Pseudomonas aeruginosa PA3052 (Uncharacterized protein)

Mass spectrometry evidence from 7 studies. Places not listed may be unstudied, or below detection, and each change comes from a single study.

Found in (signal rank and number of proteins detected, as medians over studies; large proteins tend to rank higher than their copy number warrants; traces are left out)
- cultured cells (Pseudomonas aeruginosa with Pseudomonas phage WCHPA-P1) | no. 1200 of 3400 (1 study)
- cultured cells | no. 1700 of 3500 (6 studies, 1600 to 1900)
- cultured cells (Pseudomonas aeruginosa with Pseudomonas phage phiKZ) | no. 2000 of 3300 (1 study)

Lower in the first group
- oxaborole-resistant mutant 11 vs wild type, in Pseudomonas aeruginosa cultured in LB medium to early stationary phase: 1.6× (n=4)